Title: Sus scrofa GALM Galactose mutarotase

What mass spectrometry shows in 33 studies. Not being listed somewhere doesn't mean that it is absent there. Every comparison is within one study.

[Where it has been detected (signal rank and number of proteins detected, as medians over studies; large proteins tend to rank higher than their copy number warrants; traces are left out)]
kidney [no. 130 of 3300 (1 study)]
liver [no. 180 of 1500 (1 study)]
lung [no. 420 of 4600 (1 study)]
stomach pylorus [no. 350 of 3000 (1 study)]
cerebral cortex [no. 480 of 4600 (1 study)]
lung [no. 470 of 4200 (2 studies)]
duodenum [no. 490 of 3500 (1 study)]
pancreas [no. 690 of 6500 (2 studies, 480 to 900)]
liver [no. 530 of 3700 (2 studies, 260 to 810)]
caudate nucleus [no. 630 of 5100 (1 study)]
jejunum [no. 580 of 3500 (1 study)]
lung lower lobe [no. 600 of 3200 (1 study)]
jejunum [no. 380 of 1300 (1 study)]
artery [no. 520 of 2100 (1 study)]
longissimus dorsi muscle [no. 820 of 5100 (1 study)]
lung upper lobe [no. 640 of 2900 (1 study)]
adenohypophysis [no. 640 of 2600 (1 study)]
pancreatic ductal organoids [no. 1200 of 8300 (1 study)]
left atrium [no. 940 of 5200 (1 study)]
distal colon [no. 760 of 3200 (1 study)]
cecum [no. 860 of 3500 (1 study)]
jejunum (Sus scrofa domesticus with Porcine epidemic diarrhea virus) [no. 520 of 1300 (1 study)]
endometrium [no. 1000 of 5100 (1 study)]
small intestine submucosa [no. 540 of 1300 (1 study)]
right atrium [no. 1100 of 5200 (1 study)]
right ventricle [no. 1100 of 5000 (1 study)]
airway leukocytes [no. 800 of 2400 (1 study)]
retina [no. 410 of 630 (2 studies)]
proximal colon [no. 980 of 3500 (1 study)]
fermented sausage (Sus scrofa with Lactococcus lactis) [no. 730 of 1900 (1 study)]
left ventricle [no. 1200 of 5000 (1 study)]
ileum [no. 1200 of 3300 (1 study)]
heart [no. 1100 of 2000 (2 studies)]
heart left ventricle [no. 1500 of 3500 (1 study)]
skeletal muscle [no. 1300 of 2600 (2 studies, 1200 to 1400)]
granulosa cells [no. 1700 of 3700 (2 studies, 1200 to 2100)]
muscle satellite cells [no. 1400 of 2700 (1 study)]
breast [no. 1300 of 2200 (1 study)]
peripheral blood mononuclear cells [no. 1500 of 2800 (1 study)]
anterior pituitary cells [no. 2900 of 6400 (1 study)]

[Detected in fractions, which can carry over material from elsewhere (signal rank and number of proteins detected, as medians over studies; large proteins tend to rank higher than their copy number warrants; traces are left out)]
kidney, cytosol [no. 44 of 1600 (1 study)]
liver, cytosol [no. 96 of 1300 (1 study)]
liver, microsomes [no. 430 of 1800 (1 study)]

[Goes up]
longissimus dorsi muscle of small-body Lijiang pigs | 6 months vs 0 months old, small-body Lijiang pigs | 1.6x (n=3)
satellite cells isolated from skeletal muscle of 3-day-old pigs and expanded in culture | differentiated vs proliferating, DMD | 1.6x (n=4)

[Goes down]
jejunum of 7-day-old piglets | PEDV infection vs uninfected control | 1.5x (n=7)